# Caenorhabditis elegans Multidrug resistance protein pgp-3 (pgp-3)

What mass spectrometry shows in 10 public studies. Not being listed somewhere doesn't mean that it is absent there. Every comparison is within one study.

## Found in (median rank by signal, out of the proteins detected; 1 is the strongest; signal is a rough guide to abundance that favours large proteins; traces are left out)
- young adult	no. 2000 of 5200 (2 studies, 1700 to 2200)
- L4 larva	no. 2400 of 6000 (1 study)
- whole organism	no. 2200 of 4400 (2 studies, 1800 to 2600)
- whole animal	no. 2500 of 5500 (2 studies, 2200 to 2800)
- whole body	no. 2600 of 5200 (2 studies, 2300 to 2900)

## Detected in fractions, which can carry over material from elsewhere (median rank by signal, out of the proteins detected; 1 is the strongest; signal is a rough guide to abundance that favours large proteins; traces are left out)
- L4 larva, mitochondria	no. 880 of 5900 (1 study)

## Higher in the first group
- adult day 12 vs adult day 2, both control RNAi [whole adult Caenorhabditis elegans worms fed E. coli HT115]: 2-fold (n=5)

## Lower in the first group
- daf-2(e1370) vs wild type, both at day 15 of adulthood [whole adult C. elegans worms]: quantified only in WT day 15 (n=4)

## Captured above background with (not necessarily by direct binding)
- mCherry::DRSH-1 pull-down vs wild-type control pull-down [anti-RFP pull-downs from gravid adult Caenorhabditis elegans]: 2.1-fold (n=4)